== ACSS3, Acyl-CoA synthetase short-chain family member 3, mitochondrial in Sus scrofa ==

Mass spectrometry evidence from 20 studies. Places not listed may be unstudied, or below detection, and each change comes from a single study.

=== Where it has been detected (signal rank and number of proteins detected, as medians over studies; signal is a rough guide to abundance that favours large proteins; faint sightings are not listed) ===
  kidney	#83 of 3300 (1 study)
  left ventricle	#320 of 5000 (1 study)
  right ventricle	#430 of 5000 (1 study)
  right atrium	#550 of 5200 (1 study)
  liver	#470 of 3700 (2 studies, 330 to 620)
  left atrium	#630 of 5200 (1 study)
  anterior pituitary cells	#740 of 6400 (1 study)
  heart left ventricle	#470 of 2400 (2 studies, 440 to 500)
  heart	#650 of 2400 (1 study)
  glomerulus	#540 of 1400 (1 study)
  pituitary gland	#1300 of 6400 (1 study)
  pancreas	#1400 of 6500 (2 studies, 1200 to 1600)
  caudate nucleus	#1400 of 5100 (1 study)
  breast	#1200 of 2200 (1 study)
  skeletal muscle	#1700 of 3000 (1 study)
  pancreatic ductal organoids	#2800 of 8300 (1 study)
  cerebral cortex	#2200 of 4600 (1 study)
  longissimus dorsi muscle	#2900 of 5100 (1 study)
  lung	#3500 of 6100 (1 study)
  lung	#3200 of 4600 (1 study)

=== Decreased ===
  backfat of Ningxiang barrow pigs; 240 days vs 60 days of age: 1.5-fold (n=3)
  backfat of Ningxiang barrow pigs; 360 days vs 60 days of age: 1.7-fold (n=3)